## Nucleoside diphosphate kinase (Os10g0563700), Oryza sativa

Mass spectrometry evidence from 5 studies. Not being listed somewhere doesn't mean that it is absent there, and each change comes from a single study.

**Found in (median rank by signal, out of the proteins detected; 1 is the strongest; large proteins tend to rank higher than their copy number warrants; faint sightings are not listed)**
  seed	#69 of 6000 (1 study)
  leaf	#160 of 7800 (3 studies, 98 to 1600)
  cultured cells	#130 of 1900 (1 study)

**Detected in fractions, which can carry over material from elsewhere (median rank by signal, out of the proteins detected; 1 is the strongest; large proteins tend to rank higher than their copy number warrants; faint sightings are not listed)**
  mature grain, starch granules	#46 of 1200 (1 study)

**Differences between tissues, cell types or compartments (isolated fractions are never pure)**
  seed vs leaf — Oryza sativa — 2.5x higher (n=3)